# Hsc70-3 (Heat shock protein cognate 3 precursor), Apis mellifera [A0A7M6URI6]

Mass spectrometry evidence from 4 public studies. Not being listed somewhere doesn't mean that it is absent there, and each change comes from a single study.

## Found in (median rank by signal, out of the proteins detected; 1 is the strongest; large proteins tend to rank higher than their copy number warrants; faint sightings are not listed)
- sperm [no. 52 of 3400 (1 study)]
- venom [no. 32 of 260 (2 studies, 20 to 44)]
- whole body [no. 94 of 1700 (1 study)]